## Bacillus subtilis ymzA (Uncharacterized protein YmzA)

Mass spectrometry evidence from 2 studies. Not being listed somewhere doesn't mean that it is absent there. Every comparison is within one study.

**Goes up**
Bacillus subtilis PY79 cells with clean deletion of rsbRA-rsbS and all other stressosome components; 3% ethanol (60 min) vs untreated, in stressosome deletion strain: quantified only in Deletion ethanol (n=3)
Bacillus subtilis PY79 cells with stop codons in rsbRA and rsbS and deletion of other stressosome components; 3% ethanol (60 min) vs untreated, in rsbRA/rsbS stop-codon strain: quantified only in Stop ethanol (n=3)
Bacillus subtilis cultures grown in LB medium at 37 °C; 60 min at 54 °C vs before heat shock, wild type: quantified only in WT 60 min (n=3)
Bacillus subtilis cultures grown in LB medium at 37 °C; ymcA deletion vs wild type, before heat shock: quantified only in ymcA 0 min (n=3)
Bacillus subtilis cultures grown in LB medium at 37 °C; ymcA deletion vs wild type, 60 min after shift to 54 °C: 7.5x (n=3)